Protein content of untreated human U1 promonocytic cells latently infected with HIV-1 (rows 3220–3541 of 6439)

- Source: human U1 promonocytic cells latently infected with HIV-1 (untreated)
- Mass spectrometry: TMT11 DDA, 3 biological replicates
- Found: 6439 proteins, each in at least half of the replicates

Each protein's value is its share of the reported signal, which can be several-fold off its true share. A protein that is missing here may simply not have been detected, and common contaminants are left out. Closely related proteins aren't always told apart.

3220. CDK4 – Cyclin-dependent kinase 4 | 34 ppm
3221. RABEPK – Rab9 effector protein with kelch motifs | 34 ppm
3222. KDM3A – Lysine-specific demethylase 3A | 34 ppm
3223. STING1 – Stimulator of interferon genes protein | 34 ppm
3224. ASF1B – Histone chaperone ASF1B | 34 ppm
3225. LPP – Lipoma-preferred partner | 34 ppm
3226. ATF1 – Cyclic AMP-dependent transcription factor ATF-1 | 34 ppm
3227. SDF2 – Stromal cell-derived factor 2 | 34 ppm
3228. DDRGK1 – DDRGK domain-containing protein 1 | 34 ppm
3229. SRBD1 – S1 RNA-binding domain-containing protein 1 | 34 ppm
3230. GRB10 – Growth factor receptor-bound protein 10 | 34 ppm
3231. FBXO22 – F-box only protein 22 | 34 ppm
3232. COG4 – Conserved oligomeric Golgi complex subunit 4 | 34 ppm
3233. NT5C3A – Cytosolic 5'-nucleotidase 3A | 34 ppm
3234. ACTR8 – Actin-related protein 8 | 34 ppm
3235. RIOK1 – Serine/threonine-protein kinase RIO1 | 34 ppm
3236. NFYC – Nuclear transcription factor Y subunit gamma | 34 ppm
3237. NOL8 – Nucleolar protein 8 | 34 ppm
3238. HSDL1 – Inactive hydroxysteroid dehydrogenase-like protein 1 | 34 ppm
3239. INTS2 – Integrator complex subunit 2 | 34 ppm
3240. UBE2H – Ubiquitin-conjugating enzyme E2 H | 34 ppm
3241. DNAJB6 – DnaJ homolog subfamily B member 6 | 34 ppm
3242. EXOSC3 – Exosome complex component RRP40 | 33 ppm
3243. COG6 – Conserved oligomeric Golgi complex subunit 6 | 33 ppm
3244. ABCD1 – ATP-binding cassette sub-family D member 1 | 33 ppm
3245. MAX – Protein max | 33 ppm
3246. OPTN – Optineurin | 33 ppm
3247. ACYP1 – Acylphosphatase-1 | 33 ppm
3248. TONSL – Tonsoku-like protein | 33 ppm
3249. VPS39 – Vam6/Vps39-like protein | 33 ppm
3250. PPM1A – Protein phosphatase 1A | 33 ppm
3251. POLR1D – DNA-directed RNA polymerases I and III subunit RPAC2 | 33 ppm
3252. EML3 – Echinoderm microtubule-associated protein-like 3 | 33 ppm
3253. ATP6V1F – V-type proton ATPase subunit F | 33 ppm
3254. LCMT1 – Leucine carboxyl methyltransferase 1 | 33 ppm
3255. FYCO1 – FYVE and coiled-coil domain-containing protein 1 | 33 ppm
3256. MRPL48 – Large ribosomal subunit protein mL48 | 33 ppm
3257. DNAJC19 – Mitochondrial import inner membrane translocase subunit TIM14 | 33 ppm
3258. RBM33 – RNA-binding protein 33 | 33 ppm
3259. FUCA2 – Plasma alpha-L-fucosidase | 33 ppm
3260. NFKB2 – Nuclear factor NF-kappa-B p100 subunit | 33 ppm
3261. PHF10 – PHD finger protein 10 | 33 ppm
3262. CDK9 – Cyclin-dependent kinase 9 | 33 ppm
3263. METTL5 – rRNA N(6)-adenosine-methyltransferase METTL5 | 33 ppm
3264. SETD2 – Histone-lysine N-methyltransferase SETD2 | 33 ppm
3265. ANO6 – Anoctamin-6 | 33 ppm
3266. SLC2A1 – Solute carrier family 2, facilitated glucose transporter member 1 | 33 ppm
3267. NEDD1 – Protein NEDD1 | 33 ppm
3268. SLC2A3 – Solute carrier family 2, facilitated glucose transporter member 3 | 33 ppm
3269. MPI – Mannose-6-phosphate isomerase | 33 ppm
3270. GEMIN2 – Gem-associated protein 2 | 33 ppm
3271. DNMT3A – DNA (cytosine-5)-methyltransferase 3A | 33 ppm
3272. FGD3 – FYVE, RhoGEF and PH domain-containing protein 3 | 33 ppm
3273. IMP4 – U3 small nucleolar ribonucleoprotein protein IMP4 | 33 ppm
3274. OARD1 – ADP-ribose glycohydrolase OARD1 | 33 ppm
3275. NAGA – Alpha-N-acetylgalactosaminidase | 33 ppm
3276. EXOSC4 – Exosome complex component RRP41 | 33 ppm
3277. URB2 – Unhealthy ribosome biogenesis protein 2 homolog | 33 ppm
3278. INTS12 – Integrator complex subunit 12 | 33 ppm
3279. SIRT1 – NAD-dependent protein deacetylase sirtuin-1 | 33 ppm
3280. NUDT1 – Oxidized purine nucleoside triphosphate hydrolase | 33 ppm
3281. MED22 – Mediator of RNA polymerase II transcription subunit 22 | 33 ppm
3282. NDE1 – Nuclear distribution protein nudE homolog 1 | 33 ppm
3283. ANKRD27 – Ankyrin repeat domain-containing protein 27 | 33 ppm
3284. HAUS6 – HAUS augmin-like complex subunit 6 | 33 ppm
3285. MEAF6 – Chromatin modification-related protein MEAF6 | 33 ppm
3286. RPRD1A – Regulation of nuclear pre-mRNA domain-containing protein 1A | 33 ppm
3287. CLPTM1L – Lipid scramblase CLPTM1L | 33 ppm
3288. PLD3 – 5'-3' exonuclease PLD3 | 33 ppm
3289. ISG15 – Ubiquitin-like protein ISG15 | 33 ppm
3290. DHX8 – ATP-dependent RNA helicase DHX8 | 32 ppm
3291. EMB – Embigin | 32 ppm
3292. WDR62 – WD repeat-containing protein 62 | 32 ppm
3293. TJP2 – Tight junction protein 2 | 32 ppm
3294. SMYD5 – Protein-lysine N-trimethyltransferase SMYD5 | 32 ppm
3295. INPP4A – Inositol polyphosphate-4-phosphatase type I A | 32 ppm
3296. HDDC2 – 5'-deoxynucleotidase HDDC2 | 32 ppm
3297. EXOC3 – Exocyst complex component 3 | 32 ppm
3298. RILPL2 – RILP-like protein 2 | 32 ppm
3299. EXOSC1 – Exosome complex component CSL4 | 32 ppm
3300. MED12 – Mediator of RNA polymerase II transcription subunit 12 | 32 ppm
3301. DLGAP5 – Disks large-associated protein 5 | 32 ppm
3302. ZNF330 – Zinc finger protein 330 | 32 ppm
3303. PFDN4 – Prefoldin subunit 4 | 32 ppm
3304. HAUS5 – HAUS augmin-like complex subunit 5 | 32 ppm
3305. NCEH1 – Neutral cholesterol ester hydrolase 1 | 32 ppm
3306. RABGAP1 – Rab GTPase-activating protein 1 | 32 ppm
3307. AK6 – Adenylate kinase isoenzyme 6 | 32 ppm
3308. ARHGAP9 – Rho GTPase-activating protein 9 | 32 ppm
3309. DPH5 – Diphthine methyl ester synthase | 32 ppm
3310. LGALS8 – Galectin-8 | 32 ppm
3311. TSPO – Translocator protein | 32 ppm
3312. USP11 – Ubiquitin carboxyl-terminal hydrolase 11 | 32 ppm
3313. TTI2 – TELO2-interacting protein 2 | 32 ppm
3314. RBM4 – RNA-binding protein 4 | 32 ppm
3315. VKORC1 – Vitamin K epoxide reductase complex subunit 1 | 32 ppm
3316. RPE – Ribulose-phosphate 3-epimerase | 32 ppm
3317. HAGH – Hydroxyacylglutathione hydrolase, mitochondrial | 32 ppm
3318. TLN2 – Talin-2 | 32 ppm
3319. CHP1 – Calcineurin B homologous protein 1 | 32 ppm
3320. NCOR2 – Nuclear receptor corepressor 2 | 32 ppm
3321. TEX30 – Testis-expressed protein 30 | 32 ppm
3322. SMAP1 – Stromal membrane-associated protein 1 | 32 ppm
3323. MIA2 – Melanoma inhibitory activity protein 2 | 32 ppm
3324. SPIN1 – Spindlin-1 | 32 ppm
3325. VPS45 – Vacuolar protein sorting-associated protein 45 | 32 ppm
3326. TEX264 – Testis-expressed protein 264 | 32 ppm
3327. HAUS4 – HAUS augmin-like complex subunit 4 | 32 ppm
3328. KDSR – 3-ketodihydrosphingosine reductase | 32 ppm
3329. ALG1 – Chitobiosyldiphosphodolichol beta-mannosyltransferase | 32 ppm
3330. SPAG5 – Sperm-associated antigen 5 | 32 ppm
3331. ICAM1 – Intercellular adhesion molecule 1 | 32 ppm
3332. DNAJC21 – DnaJ homolog subfamily C member 21 | 32 ppm
3333. MAU2 – MAU2 chromatid cohesion factor homolog | 32 ppm
3334. ARIH2 – E3 ubiquitin-protein ligase ARIH2 | 32 ppm
3335. DHRS4 – Dehydrogenase/reductase SDR family member 4 | 32 ppm
3336. GSTCD – Glutathione S-transferase C-terminal domain-containing protein | 32 ppm
3337. MCEMP1 – Mast cell-expressed membrane protein 1 | 31 ppm
3338. BAG5 – BAG family molecular chaperone regulator 5 | 31 ppm
3339. CHMP7 – Charged multivesicular body protein 7 | 31 ppm
3340. LYSMD2 – LysM and putative peptidoglycan-binding domain-containing protein 2 | 31 ppm
3341. RIMOC1 – RAB7A-interacting MON1-CCZ1 complex subunit 1 | 31 ppm
3342. METTL14 – N(6)-adenosine-methyltransferase non-catalytic subunit METTL14 | 31 ppm
3343. NGDN – Neuroguidin | 31 ppm
3344. RNF2 – E3 ubiquitin-protein ligase RING2 | 31 ppm
3345. CAMK1 – Calcium/calmodulin-dependent protein kinase type 1 | 31 ppm
3346. NOP9 – Nucleolar protein 9 | 31 ppm
3347. GLTP – Glycolipid transfer protein | 31 ppm
3348. PAXX – Protein PAXX | 31 ppm
3349. NDUFB9 – NADH dehydrogenase [ubiquinone] 1 beta subcomplex subunit 9 | 31 ppm
3350. MRM3 – rRNA methyltransferase 3, mitochondrial | 31 ppm
3351. FAM76B – Protein FAM76B | 31 ppm
3352. BST2 – Bone marrow stromal antigen 2 | 31 ppm
3353. MFN2 – Mitofusin-2 | 31 ppm
3354. MRPL13 – Large ribosomal subunit protein uL13m | 31 ppm
3355. GTF2H2 – General transcription factor IIH subunit 2 | 31 ppm
3356. HDHD2 – Haloacid dehalogenase-like hydrolase domain-containing protein 2 | 31 ppm
3357. ENO2 – Gamma-enolase | 31 ppm
3358. BCL7B – B-cell CLL/lymphoma 7 protein family member B | 31 ppm
3359. CD53 – Leukocyte surface antigen CD53 | 31 ppm
3360. SIRT2 – NAD-dependent protein deacetylase sirtuin-2 | 31 ppm
3361. GGA2 – ADP-ribosylation factor-binding protein GGA2 | 31 ppm
3362. SACS – Sacsin | 31 ppm
3363. MRPL2 – Large ribosomal subunit protein uL2m | 31 ppm
3364. NEDD4 – E3 ubiquitin-protein ligase NEDD4 | 31 ppm
3365. XPO6 – Exportin-6 | 31 ppm
3366. TSSC4 – U5 small nuclear ribonucleoprotein TSSC4 | 31 ppm
3367. IMP3 – U3 small nucleolar ribonucleoprotein protein IMP3 | 31 ppm
3368. ANTXR2 – Anthrax toxin receptor 2 | 31 ppm
3369. RPP40 – Ribonuclease P protein subunit p40 | 31 ppm
3370. KMT2D – Histone-lysine N-methyltransferase 2D | 31 ppm
3371. SGF29 – SAGA-associated factor 29 | 31 ppm
3372. URB1 – Nucleolar pre-ribosomal-associated protein 1 | 31 ppm
3373. LAMTOR1 – Ragulator complex protein LAMTOR1 | 31 ppm
3374. CCS – Copper chaperone for superoxide dismutase | 31 ppm
3375. METTL9 – Protein-L-histidine N-pros-methyltransferase | 31 ppm
3376. RHOT1 – Mitochondrial Rho GTPase 1 | 31 ppm
3377. CC2D1B – Coiled-coil and C2 domain-containing protein 1B | 31 ppm
3378. TMEM43 – Transmembrane protein 43 | 31 ppm
3379. YIPF4 – Protein YIPF4 | 31 ppm
3380. PPIL2 – RING-type E3 ubiquitin-protein ligase PPIL2 | 30 ppm
3381. BECN1 – Beclin-1 | 30 ppm
3382. NDUFB4 – NADH dehydrogenase [ubiquinone] 1 beta subcomplex subunit 4 | 30 ppm
3383. RRAGA – Ras-related GTP-binding protein A | 30 ppm
3384. LRCH4 – Leucine-rich repeat and calponin homology domain-containing protein 4 | 30 ppm
3385. MTM1 – Myotubularin | 30 ppm
3386. RAD51B – DNA repair protein RAD51 homolog 2 | 30 ppm
3387. BRAP – BRCA1-associated protein | 30 ppm
3388. H3-3A – Histone H3.3 | 30 ppm
3389. TTK – Dual specificity protein kinase TTK | 30 ppm
3390. ERMP1 – Endoplasmic reticulum metallopeptidase 1 | 30 ppm
3391. INTS7 – Integrator complex subunit 7 | 30 ppm
3392. WDCP – WD repeat and coiled-coil-containing protein | 30 ppm
3393. MAFG – Transcription factor MafG | 30 ppm
3394. MTMR12 – Myotubularin-related protein 12 | 30 ppm
3395. AVEN – Cell death regulator Aven | 30 ppm
3396. FUNDC2 – FUN14 domain-containing protein 2 | 30 ppm
3397. MRRF – Ribosome-recycling factor, mitochondrial | 30 ppm
3398. TOR4A – Torsin-4A | 30 ppm
3399. FOSL2 – Fos-related antigen 2 | 30 ppm
3400. C17orf75 – Protein Njmu-R1 | 30 ppm
3401. CRLF3 – Cytokine receptor-like factor 3 | 30 ppm
3402. WAC – WW domain-containing adapter protein with coiled-coil | 30 ppm
3403. GABARAPL2 – Gamma-aminobutyric acid receptor-associated protein-like 2 | 30 ppm
3404. TATDN1 – Deoxyribonuclease TATDN1 | 30 ppm
3405. RAP1A – Ras-related protein Rap-1A | 30 ppm
3406. CHTOP – Chromatin target of PRMT1 protein | 30 ppm
3407. HLA-B – HLA class I histocompatibility antigen, B alpha chain | 30 ppm
3408. FASTKD2 – FAST kinase domain-containing protein 2, mitochondrial | 30 ppm
3409. PGGT1B – Geranylgeranyl transferase type-1 subunit beta | 30 ppm
3410. TDP1 – Tyrosyl-DNA phosphodiesterase 1 | 30 ppm
3411. SLC25A20 – Mitochondrial carnitine/acylcarnitine carrier protein | 30 ppm
3412. GAN – Gigaxonin | 30 ppm
3413. SLC30A9 – Proton-coupled zinc antiporter SLC30A9, mitochondrial | 30 ppm
3414. ICAM3 – Intercellular adhesion molecule 3 | 30 ppm
3415. NOP10 – H/ACA ribonucleoprotein complex subunit 3 | 30 ppm
3416. BLOC1S3 – Biogenesis of lysosome-related organelles complex 1 subunit 3 | 29 ppm
3417. RSRC1 – Serine/Arginine-related protein 53 | 29 ppm
3418. NUSAP1 – Nucleolar and spindle-associated protein 1 | 29 ppm
3419. TAF10 – Transcription initiation factor TFIID subunit 10 | 29 ppm
3420. UBE2Z – Ubiquitin-conjugating enzyme E2 Z | 29 ppm
3421. SRPK2 – SRSF protein kinase 2 | 29 ppm
3422. MT1X – Metallothionein-1X | 29 ppm
3423. GON7 – EKC/KEOPS complex subunit GON7 | 29 ppm
3424. CDA – Cytidine deaminase | 29 ppm
3425. ARL6IP1 – ADP-ribosylation factor-like protein 6-interacting protein 1 | 29 ppm
3426. DHRS7B – Dehydrogenase/reductase SDR family member 7B | 29 ppm
3427. CENPB – Major centromere autoantigen B | 29 ppm
3428. RHOXF2B – Rhox homeobox family member 2B | 29 ppm
3429. DCAF7 – DDB1- and CUL4-associated factor 7 | 29 ppm
3430. COMMD9 – COMM domain-containing protein 9 | 29 ppm
3431. UCKL1 – Uridine-cytidine kinase-like 1 | 29 ppm
3432. CNOT2 – CCR4-NOT transcription complex subunit 2 | 29 ppm
3433. CBX2 – Chromobox protein homolog 2 | 29 ppm
3434. CEP85 – Centrosomal protein of 85 kDa | 29 ppm
3435. ARHGAP32 – Rho GTPase-activating protein 32 | 29 ppm
3436. GNL3L – Guanine nucleotide-binding protein-like 3-like protein | 29 ppm
3437. KATNA1 – Katanin p60 ATPase-containing subunit A1 | 29 ppm
3438. BUD23 – 18S rRNA (guanine-N(7))-methyltransferase | 29 ppm
3439. TGOLN2 – Trans-Golgi network integral membrane protein 2 | 29 ppm
3440. CTBP2 – C-terminal-binding protein 2 | 29 ppm
3441. LRRC8C – Volume-regulated anion channel subunit LRRC8C | 29 ppm
3442. SQLE – Squalene monooxygenase | 29 ppm
3443. NCF2 – Neutrophil cytosol factor 2 | 29 ppm
3444. SNAPIN – SNARE-associated protein Snapin | 29 ppm
3445. PRCC – Proline-rich protein PRCC | 29 ppm
3446. RINT1 – RAD50-interacting protein 1 | 29 ppm
3447. LHPP – Phospholysine phosphohistidine inorganic pyrophosphate phosphatase | 29 ppm
3448. SNX17 – Sorting nexin-17 | 29 ppm
3449. HMGN5 – High mobility group nucleosome-binding domain-containing protein 5 | 29 ppm
3450. CCDC178 – Coiled-coil domain-containing protein 178 | 29 ppm
3451. TIMMDC1 – Complex I assembly factor TIMMDC1, mitochondrial | 29 ppm
3452. DDX51 – ATP-dependent RNA helicase DDX51 | 29 ppm
3453. UPF3B – Regulator of nonsense transcripts 3B | 29 ppm
3454. BRD3 – Bromodomain-containing protein 3 | 29 ppm
3455. CHEK1 – Serine/threonine-protein kinase Chk1 | 29 ppm
3456. LRWD1 – Leucine-rich repeat and WD repeat-containing protein 1 | 29 ppm
3457. ZFYVE19 – Abscission/NoCut checkpoint regulator | 29 ppm
3458. GLE1 – mRNA export factor GLE1 | 29 ppm
3459. NOL9 – Polynucleotide 5'-hydroxyl-kinase NOL9 | 29 ppm
3460. USE1 – Vesicle transport protein USE1 | 29 ppm
3461. JAK3 – Tyrosine-protein kinase JAK3 | 29 ppm
3462. STX10 – Syntaxin-10 | 29 ppm
3463. UNC119B – Protein unc-119 homolog B | 29 ppm
3464. PPFIA1 – Liprin-alpha-1 | 29 ppm
3465. RIPK1 – Receptor-interacting serine/threonine-protein kinase 1 | 28 ppm
3466. SLC27A4 – Long-chain fatty acid transport protein 4 | 28 ppm
3467. CLP1 – Polyribonucleotide 5'-hydroxyl-kinase Clp1 | 28 ppm
3468. STX8 – Syntaxin-8 | 28 ppm
3469. DNAJC1 – DnaJ homolog subfamily C member 1 | 28 ppm
3470. NUCB1 – Nucleobindin-1 | 28 ppm
3471. VPS51 – Vacuolar protein sorting-associated protein 51 homolog | 28 ppm
3472. GOLPH3 – Golgi phosphoprotein 3 | 28 ppm
3473. POLR2D – DNA-directed RNA polymerase II subunit RPB4 | 28 ppm
3474. LRRFIP2 – Leucine-rich repeat flightless-interacting protein 2 | 28 ppm
3475. ERI3 – ERI1 exoribonuclease 3 | 28 ppm
3476. RING1 – E3 ubiquitin-protein ligase RING1 | 28 ppm
3477. TRIM65 – E3 ubiquitin-protein ligase TRIM65 | 28 ppm
3478. NIP7 – 60S ribosome subunit biogenesis protein NIP7 homolog | 28 ppm
3479. PEX3 – Peroxisomal biogenesis factor 3 | 28 ppm
3480. PI4KA – Phosphatidylinositol 4-kinase alpha | 28 ppm
3481. RBMXL1 – RNA binding motif protein, X-linked-like-1 | 28 ppm
3482. H6PD – GDH/6PGL endoplasmic bifunctional protein | 28 ppm
3483. TRMT2A – tRNA (uracil-5-)-methyltransferase homolog A | 28 ppm
3484. SKA3 – Spindle and kinetochore-associated protein 3 | 28 ppm
3485. NISCH – Nischarin | 28 ppm
3486. L2HGDH – L-2-hydroxyglutarate dehydrogenase, mitochondrial | 28 ppm
3487. RBM45 – RNA-binding protein 45 | 28 ppm
3488. ELP6 – Elongator complex protein 6 | 28 ppm
3489. BCL10 – B-cell lymphoma/leukemia 10 | 28 ppm
3490. GPATCH1 – G patch domain-containing protein 1 | 28 ppm
3491. ARSB – Arylsulfatase B | 28 ppm
3492. INPP5B – Type II inositol 1,4,5-trisphosphate 5-phosphatase | 28 ppm
3493. GID8 – Glucose-induced degradation protein 8 homolog | 28 ppm
3494. DENND10 – DENN domain-containing protein 10 | 28 ppm
3495. METTL18 – Histidine protein methyltransferase 1 homolog | 28 ppm
3496. CISD1 – CDGSH iron-sulfur domain-containing protein 1 | 28 ppm
3497. CRK – Adapter molecule crk | 28 ppm
3498. STEAP3 – Metalloreductase STEAP3 | 28 ppm
3499. BMI1 – Polycomb complex protein BMI-1 | 28 ppm
3500. ORC5 – Origin recognition complex subunit 5 | 28 ppm
3501. TMEM11 – Transmembrane protein 11, mitochondrial | 27 ppm
3502. TMEM126A – Transmembrane protein 126A | 27 ppm
3503. ACBD5 – Acyl-CoA-binding domain-containing protein 5 | 27 ppm
3504. XRCC4 – DNA repair protein XRCC4 | 27 ppm
3505. HECTD3 – E3 ubiquitin-protein ligase HECTD3 | 27 ppm
3506. CDCA8 – Borealin | 27 ppm
3507. MAEA – E3 ubiquitin-protein transferase MAEA | 27 ppm
3508. MRPL41 – Large ribosomal subunit protein mL41 | 27 ppm
3509. MT1F – Metallothionein-1F | 27 ppm
3510. FDXR – NADPH:adrenodoxin oxidoreductase, mitochondrial | 27 ppm
3511. MTERF3 – Transcription termination factor 3, mitochondrial | 27 ppm
3512. CCDC186 – Coiled-coil domain-containing protein 186 | 27 ppm
3513. LEO1 – RNA polymerase-associated protein LEO1 | 27 ppm
3514. TRAPPC13 – Trafficking protein particle complex subunit 13 | 27 ppm
3515. THG1L – Probable tRNA(His) guanylyltransferase | 27 ppm
3516. MFF – Mitochondrial fission factor | 27 ppm
3517. CSTB – Cystatin-B | 27 ppm
3518. KATNB1 – Katanin p80 WD40 repeat-containing subunit B1 | 27 ppm
3519. PIGS – GPI-anchor transamidase component PIGS | 27 ppm
3520. CEP41 – Centrosomal protein of 41 kDa | 27 ppm
3521. TRAPPC11 – Trafficking protein particle complex subunit 11 | 27 ppm
3522. CHD6 – Chromodomain-helicase-DNA-binding protein 6 | 27 ppm
3523. SSNA1 – Microtubule nucleation factor SSNA1 | 27 ppm
3524. NDUFAF1 – Complex I intermediate-associated protein 30, mitochondrial | 27 ppm
3525. PDCD2L – Programmed cell death protein 2-like | 27 ppm
3526. VARS2 – Valine--tRNA ligase, mitochondrial | 27 ppm
3527. SURF4 – Surfeit locus protein 4 | 27 ppm
3528. COMMD6 – COMM domain-containing protein 6 | 27 ppm
3529. NDUFA12 – NADH dehydrogenase [ubiquinone] 1 alpha subcomplex subunit 12 | 27 ppm
3530. GTF2H3 – General transcription factor IIH subunit 3 | 27 ppm
3531. ECD – Protein ecdysoneless homolog | 27 ppm
3532. MAP2K7 – Dual specificity mitogen-activated protein kinase kinase 7 | 27 ppm
3533. ACSS2 – Acetyl-coenzyme A synthetase, cytoplasmic | 27 ppm
3534. TIMM8A – Mitochondrial import inner membrane translocase subunit Tim8 A | 27 ppm
3535. EIF4E2 – Eukaryotic translation initiation factor 4E type 2 | 27 ppm
3536. JAGN1 – Protein jagunal homolog 1 | 27 ppm
3537. THADA – tRNA (32-2'-O)-methyltransferase regulator THADA | 27 ppm
3538. UBE2J1 – Ubiquitin-conjugating enzyme E2 J1 | 27 ppm
3539. AP1S1 – AP-1 complex subunit sigma-1A | 27 ppm
3540. VTI1B – Vesicle transport through interaction with t-SNAREs homolog 1B | 27 ppm
3541. ARPP19 – cAMP-regulated phosphoprotein 19 | 26 ppm